# Proteome of human SK-N-BE2 neuroblastoma cells (1 to 380 of 3807)

Whole-cell protein extracts of the human neuroblastoma line SK-N-BE2 were analysed by label-free mass spectrometry. The line was used as a neuronal model for varicella-zoster virus infection, and this cell proteome was measured alongside affinity purifications of tagged viral proteins expressed in the same cells.

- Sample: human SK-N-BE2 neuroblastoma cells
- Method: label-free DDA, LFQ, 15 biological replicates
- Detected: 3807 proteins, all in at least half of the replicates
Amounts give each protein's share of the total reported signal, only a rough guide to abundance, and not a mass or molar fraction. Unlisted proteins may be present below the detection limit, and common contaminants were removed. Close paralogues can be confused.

- H4C1 [P62805] | 2.1%
- ACTG1 [P63261] | 1.7%
- H2AC6/H2AC25/H2AJ [Q93077] | 1.6%
- EEF1A1/EEF1A1P5 [P68104] | 1.5%
- TUBB [P07437] | 1.4%
- H2BC4 [P62807] | 1.3%
- HSP90AB1 [P08238] | 1.1%
- TUBA1A [Q71U36] | 1%
- H3C15 [Q71DI3] | 0.97%
- HSPA8 [P11142] | 0.95%
- GAPDH [P04406] | 0.91%
- NPM1 [P06748] | 0.82%
- HSPD1 [P10809] | 0.79%
- ENO1 [P06733] | 0.77%
- H1-2 [P16403] | 0.74%
- VIM [P08670] | 0.71%
- NCL [P19338] | 0.66%
- HNRNPU [Q00839] | 0.65%
- HNRNPA2B1 [P22626] | 0.61%
- HNRNPK [P61978] | 0.58%
- HNRNPM [P52272] | 0.53%
- HNRNPA1 [P09651] | 0.52%
- NME2/NME2P1 [P22392] | 0.5%
- EEF2 [P13639] | 0.48%
- LDHB [P07195] | 0.47%
- YWHAE [P62258] | 0.45%
- H1-5 [P16401] | 0.44%
- DPYSL2 [Q16555] | 0.44%
- HSP90AA1 [P07900] | 0.43%
- PARP1 [P09874] | 0.43%
- NUMA1 [Q14980] | 0.41%
- PKM [P14618] | 0.4%
- DHX9 [Q08211] | 0.39%
- CKB [P12277] | 0.38%
- SFPQ [P23246] | 0.38%
- RPS27A/UBC/UBB [P62979] | 0.38%
- DPYSL5 [Q9BPU6] | 0.38%
- ILF3 [Q12906] | 0.37%
- PRKDC [P78527] | 0.36%
- HNRNPC [P07910] | 0.36%
- LRPPRC [P42704] | 0.35%
- HSPA9 [P38646] | 0.34%
- FASN [P49327] | 0.34%
- ATP5F1B [P06576] | 0.34%
- HSP90B1 [P14625] | 0.34%
- MATR3 [A8MXP9] | 0.33%
- PPIA [P62937] | 0.33%
- CFL1 [P23528] | 0.32%
- GSTP1 [P09211] | 0.32%
- PGK1 [P00558] | 0.32%
- CCT8 [P50990] | 0.31%
- HSPE1 [P61604] | 0.3%
- PRDX1 [Q06830] | 0.29%
- XRCC5 [P13010] | 0.29%
- XRCC6 [P12956] | 0.28%
- TPI1 [P60174] | 0.27%
- CCT3 [P49368] | 0.27%
- DDX5 [P17844] | 0.27%
- PDIA3 [P30101] | 0.26%
- LMNB1 [P20700] | 0.26%
- PTBP1 [P26599] | 0.25%
- CLTC [Q00610] | 0.25%
- CCT2 [P78371] | 0.24%
- RPL4 [P36578] | 0.24%
- RAN [P62826] | 0.24%
- MDH2 [P40926] | 0.24%
- SLC25A5 [P05141] | 0.24%
- CCT5 [P48643] | 0.24%
- EIF4A1 [P60842] | 0.23%
- CALM3/CALM2/CALM1 [P0DP25] | 0.23%
- PRDX2 [P32119] | 0.23%
- ATP5F1A [P25705] | 0.23%
- CCT6A [P40227] | 0.23%
- RBMX [P38159] | 0.22%
- NONO [Q15233] | 0.22%
- LMNA [P02545] | 0.22%
- PHGDH [O43175] | 0.22%
- CCT4 [P50991] | 0.22%
- UCHL1 [P09936] | 0.21%
- TUBB3 [Q13509] | 0.21%
- YWHAZ [P63104] | 0.2%
- GDI2 [P50395] | 0.2%
- RPS3 [P23396] | 0.2%
- ANXA2/ANXA2P2 [P07355] | 0.2%
- HNRNPL [P14866] | 0.2%
- FSCN1 [Q16658] | 0.2%
- HNRNPH1 [P31943] | 0.2%
- STIP1 [P31948] | 0.2%
- ALDOA [P04075] | 0.2%
- KPNB1 [Q14974] | 0.2%
- MYH10 [P35580] | 0.19%
- HSPA5 [P11021] | 0.19%
- TCP1 [P17987] | 0.19%
- RPL6 [Q02878] | 0.19%
- ACLY [P53396] | 0.19%
- PFN1 [P07737] | 0.19%
- CALR [P27797] | 0.19%
- EEF1G [P26641] | 0.19%
- RPL13 [P26373] | 0.19%
- CCT7 [Q99832] | 0.18%
- VCP [P55072] | 0.18%
- SPTAN1 [Q13813] | 0.18%
- H3-7 [Q5TEC6] | 0.18%
- UBA1 [P22314] | 0.18%
- SET/SETSIP [Q01105] | 0.17%
- DDX39B [Q13838] | 0.17%
- HNRNPA3 [P51991] | 0.17%
- RPS9 [P46781] | 0.17%
- DDX21 [Q9NR30] | 0.17%
- AHCY [P23526] | 0.17%
- GANAB [Q14697] | 0.17%
- MACROH2A1 [O75367] | 0.17%
- RPS4X [P62701] | 0.17%
- PPIB [P23284] | 0.17%
- DDX17 [Q92841] | 0.17%
- PEBP1 [P30086] | 0.17%
- MARCKS [P29966] | 0.17%
- GPI [P06744] | 0.16%
- RPS18 [P62269] | 0.16%
- LMNB2 [Q03252] | 0.16%
- MTHFD1 [P11586] | 0.16%
- RPL7A [P62424] | 0.16%
- HNRNPR [O43390] | 0.16%
- ILF2 [Q12905] | 0.16%
- TUBB2B [Q9BVA1] | 0.15%
- DYNC1H1 [Q14204] | 0.15%
- HNRNPA0 [Q13151] | 0.15%
- RPS16 [P62249] | 0.15%
- RPL8 [P62917] | 0.15%
- TUFM [P49411] | 0.15%
- RPS8 [P62241] | 0.15%
- RPS7 [P62081] | 0.15%
- RPS3A [P61247] | 0.14%
- NASP [P49321] | 0.14%
- PHB1 [P35232] | 0.14%
- TRAP1 [Q12931] | 0.14%
- CANX [P27824] | 0.14%
- MAP1B [P46821] | 0.14%
- RPSA [P08865] | 0.14%
- FKBP4 [Q02790] | 0.14%
- PABPC1 [P11940] | 0.14%
- NOMO2/NOMO3 [Q5JPE7] | 0.14%
- H1-10 [Q92522] | 0.14%
- RPS13 [P62277] | 0.14%
- RPL5 [P46777] | 0.14%
- RPL23A [P62750] | 0.14%
- HNRNPAB [Q99729] | 0.14%
- IARS1 [P41252] | 0.14%
- RPL7 [P18124] | 0.14%
- SYNCRIP [O60506] | 0.14%
- PA2G4 [Q9UQ80] | 0.13%
- EEF1A2 [Q05639] | 0.13%
- YBX1 [P67809] | 0.13%
- SF3B2 [Q13435] | 0.13%
- SRSF3 [P84103] | 0.13%
- P4HB [P07237] | 0.13%
- STMN1 [P16949] | 0.13%
- HNRNPD [Q14103] | 0.13%
- EIF4A3 [P38919] | 0.13%
- PRPF8 [Q6P2Q9] | 0.13%
- ACAT1 [P24752] | 0.13%
- SF3B1 [O75533] | 0.13%
- MCM5 [P33992] | 0.13%
- RPLP0/RPLP0P6 [P05388] | 0.13%
- GOT2 [P00505] | 0.13%
- SNRNP200 [O75643] | 0.13%
- IDH2 [P48735] | 0.13%
- TKT [P29401] | 0.13%
- DHX15 [O43143] | 0.13%
- KHDRBS1 [Q07666] | 0.12%
- GAP43 [P17677] | 0.12%
- RPL3 [P39023] | 0.12%
- YWHAQ [P27348] | 0.12%
- HMGB2 [P26583] | 0.12%
- CHD4 [Q14839] | 0.12%
- TXN [P10599] | 0.12%
- PPA1 [Q15181] | 0.12%
- MCM3 [P25205] | 0.12%
- PHB2 [Q99623] | 0.12%
- MCM7 [P33993] | 0.12%
- RPL19 [P84098] | 0.12%
- BASP1 [P80723] | 0.12%
- SF3B3 [Q15393] | 0.12%
- PRDX6 [P30041] | 0.11%
- RPS2 [P15880] | 0.11%
- RPLP2 [P05387] | 0.11%
- HMGB1/HMGB1P1 [P09429] | 0.11%
- PDIA6 [Q15084] | 0.11%
- EIF5A/EIF5AL1 [P63241] | 0.11%
- BANF1 [O75531] | 0.11%
- MSN [P26038] | 0.11%
- PCBP2 [Q15366] | 0.11%
- HSPA1A/HSPA1B [P0DMV8] | 0.11%
- FLNA [P21333] | 0.11%
- RPN1 [P04843] | 0.11%
- PGAM1 [P18669] | 0.11%
- TMPO [P42166] | 0.11%
- PSIP1 [O75475] | 0.11%
- HYOU1 [Q9Y4L1] | 0.11%
- YWHAG [P61981] | 0.11%
- HADHA [P40939] | 0.11%
- PTMA [P06454] | 0.11%
- TH [P07101] | 0.11%
- MCM2 [P49736] | 0.11%
- MCM6 [Q14566] | 0.11%
- SPTBN1 [Q01082] | 0.11%
- ATIC [P31939] | 0.11%
- CAND1 [Q86VP6] | 0.11%
- PPP2R1A [P30153] | 0.11%
- ACTC1/ACTA1/ACTA2/… [P68032] | 0.11%
- RPS19 [P39019] | 0.11%
- RPL18 [Q07020] | 0.11%
- TOP2A [P11388] | 0.1%
- DARS1 [P14868] | 0.1%
- VDAC2 [P45880] | 0.1%
- SRSF7 [Q16629] | 0.1%
- TPR [P12270] | 0.1%
- INA [Q16352] | 0.1%
- PARK7 [Q99497] | 0.1%
- APEX1 [P27695] | 0.1%
- SRSF1 [Q07955] | 0.1%
- GTF2I [P78347] | 0.1%
- TUBB4B [P68371] | 0.1%
- TRIM28 [Q13263] | 0.1%
- HDGF [P51858] | 0.1%
- TAGLN2 [P37802] | 0.099%
- EIF3A [Q14152] | 0.098%
- ERH [P84090] | 0.098%
- HDAC2 [Q92769] | 0.097%
- LARS1 [Q9P2J5] | 0.097%
- HSPA4 [P34932] | 0.097%
- H1-0 [P07305] | 0.097%
- ELAVL4 [P26378] | 0.096%
- RPL21 [P46778] | 0.095%
- EEF1D [P29692] | 0.095%
- H2AZ2/H2AZ1 [Q71UI9] | 0.095%
- RPL17 [P18621] | 0.095%
- PAICS [P22234] | 0.094%
- PRKCSH [P14314] | 0.094%
- SUPT16H [Q9Y5B9] | 0.094%
- RPL26 [P61254] | 0.094%
- PDIA4 [P13667] | 0.093%
- MYH9 [P35579] | 0.093%
- ALDH18A1 [P54886] | 0.093%
- RPL27 [P61353] | 0.092%
- YWHAB [P31946] | 0.092%
- RACK1 [P63244] | 0.091%
- MCM4 [P33991] | 0.091%
- MKI67 [P46013] | 0.091%
- CAD [P27708] | 0.091%
- RPL18A [Q02543] | 0.09%
- EEF1B2 [P24534] | 0.09%
- TPM3 [P06753] | 0.089%
- EPRS1 [P07814] | 0.089%
- ALYREF [Q86V81] | 0.089%
- RPL10A [P62906] | 0.089%
- KHSRP [Q92945] | 0.088%
- RBP1 [P09455] | 0.085%
- RALY [Q9UKM9] | 0.085%
- RPS10 [A0A1W2PQS6] | 0.085%
- ACO2 [Q99798] | 0.084%
- RPS6 [P62753] | 0.083%
- ST13/ST13P5 [P50502] | 0.083%
- CS [O75390] | 0.082%
- CRMP1 [Q14194] | 0.082%
- SF3A1 [Q15459] | 0.082%
- NOP56 [O00567] | 0.08%
- FUBP1 [Q96AE4] | 0.08%
- H2BC21 [Q16778] | 0.08%, seen in 14 of 15
- EFTUD2 [Q15029] | 0.08%
- SND1 [Q7KZF4] | 0.08%
- SMARCA5 [O60264] | 0.079%
- SHMT2 [P34897] | 0.079%
- G3BP1 [Q13283] | 0.079%
- CACYBP [Q9HB71] | 0.079%
- RCC2 [Q9P258] | 0.078%
- RPS11 [P62280] | 0.078%
- BCLAF1 [Q9NYF8] | 0.078%
- DBN1 [Q16643] | 0.077%
- HNRNPUL2 [Q1KMD3] | 0.077%
- TMSB10 [P63313] | 0.077%
- NOP58 [Q9Y2X3] | 0.077%
- DEK [P35659] | 0.076%
- RBBP4 [Q09028] | 0.076%
- DDX3X [O00571] | 0.076%
- DPYSL3 [Q14195] | 0.076%
- RPS25 [P62851] | 0.075%
- SAFB [Q15424] | 0.075%
- RPL15 [P61313] | 0.075%
- RPS14 [P62263] | 0.075%
- NOLC1 [Q14978] | 0.075%
- RBM14 [Q96PK6] | 0.075%
- PRPH [P41219] | 0.075%
- SSB [P05455] | 0.074%
- TLN1 [Q9Y490] | 0.073%
- PGD [P52209] | 0.073%
- VARS1 [P26640] | 0.072%
- HNRNPH3 [P31942] | 0.072%
- ELAVL1 [Q15717] | 0.072%
- TOP1 [P11387] | 0.072%
- PCNA [P12004] | 0.072%
- TRA2B [P62995] | 0.072%
- RPS15A [P62244] | 0.071%
- ANXA6 [P08133] | 0.071%
- YARS1 [P54577] | 0.071%
- TFRC [P02786] | 0.071%
- RPN2 [P04844] | 0.071%
- VDAC1 [P21796] | 0.07%
- FARSB [Q9NSD9] | 0.07%
- RPS17 [P08708] | 0.07%
- HP1BP3 [Q5SSJ5] | 0.069%
- SERBP1 [Q8NC51] | 0.069%
- RPL31 [P62899] | 0.068%
- GARS1 [P41250] | 0.068%
- RPL10/RPL10L [P27635] | 0.068%
- AKR1B1 [P15121] | 0.068%
- NES [P48681] | 0.068%
- GLO1 [Q04760] | 0.068%
- USP7 [Q93009] | 0.067%
- MACROH2A2 [Q9P0M6] | 0.067%
- HK1 [P19367] | 0.067%
- UBE2N/UBE2NL [P61088] | 0.067%
- NAP1L1 [P55209] | 0.067%
- PRDX3 [P30048] | 0.067%
- HADHB [P55084] | 0.067%
- RPL28 [P46779] | 0.065%
- FH [P07954] | 0.065%
- DUT [P33316] | 0.065%
- AARS1 [P49588] | 0.065%
- FUS [P35637] | 0.065%
- ARHGDIA [P52565] | 0.065%
- SMC1A [Q14683] | 0.064%
- FEN1 [P39748] | 0.064%
- OLA1 [Q9NTK5] | 0.063%
- NEFM [P07197] | 0.063%
- DDX1 [Q92499] | 0.063%
- HNRNPDL [O14979] | 0.063%
- RPL23 [P62829] | 0.062%
- SMC3 [Q9UQE7] | 0.062%
- RSL1D1 [O76021] | 0.062%
- ADAR [P55265] | 0.062%
- RPS20 [P60866] | 0.061%
- IPO5 [O00410] | 0.061%
- FABP5 [Q01469] | 0.061%
- SRP14 [P37108] | 0.061%
- ACTN4 [O43707] | 0.061%
- DDB1 [Q16531] | 0.061%
- ACOT7 [O00154] | 0.06%
- NUDC [Q9Y266] | 0.06%
- NAP1L4 [Q99733] | 0.06%
- RPL24 [P83731] | 0.06%
- FBL [P22087] | 0.059%
- RPL35 [P42766] | 0.059%
- PSAP [P07602] | 0.059%
- RPL27A [P46776] | 0.059%
- MIF [P14174] | 0.059%
- PNP [P00491] | 0.058%
- CYCS [P99999] | 0.057%
- THRAP3 [Q9Y2W1] | 0.057%
- HADH [Q16836] | 0.057%
- SARS1 [P49591] | 0.057%
- HSPH1 [Q92598] | 0.057%
- MDH1 [P40925] | 0.057%
- PRDX5 [P30044] | 0.057%
- DDX18 [Q9NVP1] | 0.056%
- EIF3B [P55884] | 0.056%
- LRRC59 [Q96AG4] | 0.056%
- EIF2S1 [P05198] | 0.056%
- RPL13A [P40429] | 0.055%
- PYCR1 [P32322] | 0.055%
- EIF2S3/EIF2S3B [P41091] | 0.055%
- PABPC4 [Q13310] | 0.055%
- ANP32A [P39687] | 0.055%
- AHSA1 [O95433] | 0.055%
- KIF5B [P33176] | 0.055%
- NACA [E9PAV3] | 0.054%
- SOD1 [P00441] | 0.054%
- SNRNP70 [P08621] | 0.054%
- RPS12 [P25398] | 0.054%
- RPS24 [P62847] | 0.054%

Histones, cytoskeletal actin and tubulins, translation elongation factors, chaperones and glycolytic enzymes lead the list, as expected for a proliferating cultured cell line. Neuronal proteins such as DPYSL2, DPYSL5 and creatine kinase B rank among the most abundant, and neurofilament heavy chain is also detected, in keeping with the neuroblastoma origin. Values are each protein's share of total measured intensity, not absolute amounts.